**Ndufaf6 NADH dehydrogenase (ubiquinone) complex I, assembly factor 6, Mus musculus**

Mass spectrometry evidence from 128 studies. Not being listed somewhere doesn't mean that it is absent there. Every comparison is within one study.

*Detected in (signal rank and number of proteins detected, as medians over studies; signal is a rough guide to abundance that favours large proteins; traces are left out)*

gastrocnemius muscle	no. 1500 of 4100 (3 studies, 700 to 2800)
quadriceps muscle	no. 1600 of 4200 (2 studies, 1200 to 2000)
large intestine	no. 2300 of 7300 (1 study)
oocytes and preimplantation embryos	no. 1500 of 2600 (1 study)
cardiomyocytes	no. 2300 of 5800 (2 studies, 2200 to 2400)
left ventricle	no. 2200 of 4900 (4 studies, 1600 to 2800)
right ventricle	no. 2200 of 4900 (3 studies, 1800 to 2300)
subcutaneous white adipose tissue	no. 2600 of 6100 (1 study)
skeletal muscle	no. 2100 of 4100 (4 studies, 1000 to 5200)
gonadal adipose tissue	no. 2700 of 6400 (1 study)
stomach	no. 2900 of 7100 (1 study)
heart left ventricle	no. 2400 of 4600 (2 studies, 1800 to 2900)
left atrium	no. 2500 of 5300 (2 studies, 1700 to 3400)
heart	no. 2500 of 4800 (13 studies, middle half 1900 to 2900)
MIN6 cells	no. 2800 of 5600 (2 studies, 2000 to 3600)
right atrium	no. 2800 of 5500 (2 studies, 1800 to 3700)
small intestine	no. 2900 of 6000 (2 studies, 2600 to 3200)
soleus muscle	no. 2800 of 5000 (3 studies, 2400 to 2900)
brown adipose tissue	no. 3100 of 6000 (5 studies, 2400 to 3700)
pluripotent stem cells	no. 3400 of 7000 (1 study)
brain	no. 3300 of 6600 (4 studies, 1800 to 5600)
kidney tubules	no. 3300 of 6600 (1 study)
pancreatic islets	no. 3800 of 8400 (3 studies, 3400 to 4000)
bone marrow	no. 3300 of 6200 (1 study)
brain endothelial cells	no. 3600 of 7200 (1 study)
embryonic stem cells	no. 3700 of 7200 (5 studies, 2100 to 5100)
astrocytes	no. 3500 of 6200 (1 study)
BV-2 cells	no. 4000 of 8100 (1 study)
hepatocytes	no. 3800 of 7100 (2 studies, 2800 to 4800)
diaphragm	no. 3500 of 6100 (1 study)
hematopoietic progenitor cells	no. 3700 of 6600 (1 study)
cortex	no. 3800 of 6700 (1 study)
kidney	no. 3700 of 6300 (8 studies, middle half 2800 to 4000)
Neuro-2a cells	no. 4100 of 7200 (2 studies, 3900 to 4300)
liver	no. 3800 of 6000 (25 studies, middle half 3200 to 4200)
adipose tissue	no. 4000 of 6500 (1 study)
subcutaneous adipose tissue	no. 4700 of 8700 (1 study)
hippocampus	no. 4100 of 6700 (2 studies, 3700 to 4500)
primary myoblasts	no. 4000 of 6000 (1 study)
round spermatids	no. 4300 of 7000 (1 study)
hepatoma cells	no. 4800 of 8600 (1 study)
embryonic fibroblasts	no. 4700 of 8200 (3 studies, 3500 to 5400)
primary neurons	no. 5000 of 9200 (1 study)
LM3 cells	no. 4000 of 5800 (1 study)
cerebral cortex	no. 4500 of 7000 (1 study)
dorsal root ganglion	no. 5200 of 8800 (2 studies, 4700 to 5600)
visceral adipose tissue	no. 5100 of 8700 (1 study)
NSC-34 cells	no. 4400 of 6300 (1 study)
B cells	no. 4700 of 7200 (2 studies, 4600 to 4800)
striatum	no. 4900 of 7800 (3 studies, 3400 to 5900)
lung	no. 4700 of 7000 (3 studies, 4200 to 5700)
blood progenitor cells	no. 5200 of 8300 (1 study)
NIH-3T3 cells	no. 4700 of 6800 (1 study)
colon epithelial cells	no. 5100 of 7700 (1 study)
ML-1 cells	no. 4900 of 7100 (1 study)
CD8+ T cells	no. 5300 of 7700 (3 studies, 4700 to 5500)
hippocampal neurons	no. 5500 of 8000 (1 study)

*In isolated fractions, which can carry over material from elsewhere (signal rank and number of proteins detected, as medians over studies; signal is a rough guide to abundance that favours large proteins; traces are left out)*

heart, mitochondria	no. 590 of 3000 (1 study)
heart, decellularized extracellular matrix	no. 710 of 2600 (1 study)

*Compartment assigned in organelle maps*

mitochondrion	E14TG2a cells

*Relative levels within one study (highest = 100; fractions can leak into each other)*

left ventricle 100, right ventricle 93, left atrium 30, right atrium 23
BV-2 cells 100, cultured microglia 12, microglia 3
kidney 100, liver 72, brain 53
skeletal muscle 100, kidney 91, heart 89, brain 64, down to lung 21
fractions of 4T1 cells: blebbisomes 100, motile vesicles 74, 2800 g pellet 37, large extracellular vesicles 7

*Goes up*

Myc knockout vs control [splenic follicular B cells from mice, sorted and activated in culture with anti-IgM and IL-4 for 24 h]: 1.8-fold (n=3)
TLR9 ligand added vs none, in wild-type B cells stimulated with anti-IgM and anti-CD40 [splenic CD23+ B cells from mice, purified and stimulated in vitro]: 1.4-fold (n=4)
TLR9 ligand added vs none, in Rock1 knockout B cells stimulated with anti-IgM and anti-CD40 [splenic CD23+ B cells from mice, purified and stimulated in vitro]: 1.5-fold (n=4)
CD3/CD28 activation for 24 h vs non-stimulated, empty vector [primary CD4+ T cells from mice transduced with an empty vector]: 1.6-fold (n=4)
CD3/CD28 activation for 48 h vs non-stimulated, empty vector [primary CD4+ T cells from mice transduced with an empty vector]: 2-fold (n=4)
CYLD-deficient vs wild-type, day 3 of reprogramming [mouse embryonic fibroblasts and early iPSC colonies during reprogramming with Yamanaka factors]: 2-fold (n=3)
CYLD-deficient vs wild-type, day 4 of reprogramming [mouse embryonic fibroblasts and early iPSC colonies during reprogramming with Yamanaka factors]: 2-fold (n=3)
day 3 vs day 0 of reprogramming, CYLD-deficient [mouse embryonic fibroblasts and early iPSC colonies during reprogramming with Yamanaka factors]: 1.7-fold (n=3)
COX10 knockout vs wild type [gastrocnemius muscle of adult male mice]: 1.8-fold (n=3)
Ssbp1 knockout vs control [ultrapure mitochondria isolated from hearts of 17-week-old mice]: 2.2-fold (n=5)
Mterf4 knockout vs control [Percoll-purified mitochondria from hearts of mice]: 1.6-fold (n=4)
Twnk knockout vs control [Percoll-purified mitochondria from hearts of mice]: 1.6-fold (n=3)
4 weeks vs 1 week of age [kidney of C57BL/6J mice]: 2.9-fold (n=10)
NPLC0393 vs no NPLC0393, both with CCl4 [liver of male C57BL/6 mice]: 1.4-fold (n=3)
IMT vs vehicle, both on a chow diet [liver tissue of adult male C57BL/6N mice on a chow diet]: 1.6-fold (n=3)
IMT vs vehicle, both on a high-fat diet [liver tissue of adult male C57BL/6N mice on a high-fat diet]: 1.6-fold (n=3)
IMT vs vehicle, both on a chow diet [ultrapure mitochondria isolated from liver of adult male C57BL/6N mice on a chow diet]: 1.8-fold (n=3)
liver-specific Lonp1 knockout vs wild type [liver of mice]: 2.4-fold (n=3)
round spermatids vs late diplotene spermatocytes [sorted male germ cells from mouse testis]: 2.1-fold (n=3)
early pachytene vs zygotene spermatocytes [sorted male germ cells from mouse testis]: 1.6-fold (n=3)
cold (5 °C) vs thermoneutral (30 °C), 3 weeks [subcutaneous white adipose tissue of male C57BL/6J mice]: 2.3-fold (n=5)

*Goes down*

LPS and IL-4 (24 h) vs naive [CD19+ B cells sorted from lymph nodes of adult C57BL/6 mice]: 1.9-fold (n=3)
Ctu1 knockout vs control, both DMSO [mouse EPP2 pancreatic cancer cells with doxycycline-induced Cas9]: 1.5-fold (n=5)
Elp3 knockout vs control, both DMSO [mouse EPP2 pancreatic cancer cells with doxycycline-induced Cas9]: 1.8-fold (n=5)
heterozygous Chchd10 mutant knock-in vs wild type [heart tissue of mice]: 1.8-fold (n=4)
AAV wild-type Rbm20 vs PBS, in wild-type mice [hearts of mice]: 1.3-fold (n=4)
unilateral ureteral obstruction vs sham operation [kidney of adult mice]: quantified only in Sham (n=5)
sepsis-associated acute kidney injury vs sepsis without kidney injury, both 24 h after LPS [kidney of adult male C57BL/6 mice]: 1.5-fold (n=6)
hepatocyte Tsc1 knockout vs wild type [livers of adult female mice after 24 h fasting]: 1.3-fold (n=4)
hepatocyte Tsc1 knockout with RagA GTP vs wild type [livers of adult female mice after 24 h fasting]: 1.4-fold (n=4)
beta-cell Vps41 knockout vs floxed control [pancreatic islets of female mice]: 2-fold (n=3)
Pkp2 conditional knockout vs control [right ventricle of mice]: 2-fold (n=5)
high-fat diet, L-NAME and chronic hypoxia vs standard chow diet [right ventricle of adult mice]: 1.7-fold (n=4)
early diplotene vs late pachytene spermatocytes [sorted male germ cells from mouse testis]: 1.7-fold (n=3)
retinoic acid (36 h) vs untreated [in vitro cultured undifferentiated spermatogonia from mouse testis]: 1.6-fold (n=3)

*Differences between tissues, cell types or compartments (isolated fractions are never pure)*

MoVes vs large EVs [extracellular vesicles from mouse 4T1 breast cancer cells]: 9.6-fold higher (n=3)
kidney vs brain [Mus musculus]: 1.9-fold higher (n=2)
left atrium vs left ventricle [heart tissue of mice]: 3.3-fold lower (n=3)
liver vs brain [Mus musculus]: 1.3-fold higher (n=2)
lung vs kidney [Mus musculus]: quantified only in kidney (n=3)
lung vs liver, ZT10 [Mus musculus nuclear extract]: 4.5-fold lower (n=3)
right atrium vs right ventricle [heart tissue of mice]: 3.8-fold lower (n=3)